SPBC25H2.10c – Uncharacterized protein C25H2.10c, Schizosaccharomyces pombe

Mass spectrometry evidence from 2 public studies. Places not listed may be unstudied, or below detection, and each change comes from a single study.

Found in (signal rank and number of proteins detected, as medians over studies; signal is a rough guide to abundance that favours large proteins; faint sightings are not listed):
cultured cells	rank 2300 of 3600 (1 study)

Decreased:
Schizosaccharomyces pombe whole-cell lysates | phosphate-free medium for 4 h vs before starvation | 1.3×
Schizosaccharomyces pombe whole-cell lysates | phosphate-free medium for 8 h vs before starvation | 1.5×
Schizosaccharomyces pombe whole-cell lysates | phosphate-free medium for 12 h vs before starvation | 1.6×
Schizosaccharomyces pombe whole-cell lysates | phosphate-free medium for 24 h vs before starvation | 1.6×